Title: THOC2 – THO complex subunit 2 in Bos taurus

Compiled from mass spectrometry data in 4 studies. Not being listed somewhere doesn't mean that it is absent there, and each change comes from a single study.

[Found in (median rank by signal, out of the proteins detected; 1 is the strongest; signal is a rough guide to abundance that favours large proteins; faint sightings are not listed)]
* granulosa cells [#1500 of 4100 (1 study)]
* myoblasts [#2200 of 4800 (1 study)]
* MDBK cells (Bos taurus with Caprine alphaherpesvirus 1) [#2000 of 3100 (1 study)]
* MDBK cells [#2100 of 3100 (1 study)]
* testis [#3000 of 4400 (1 study)]

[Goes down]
* conventional differentiation medium vs undifferentiated myoblasts in myoblast medium [primary bovine myoblast lines derived from skeletal muscle and expanded in culture]: 1.9x (n=2)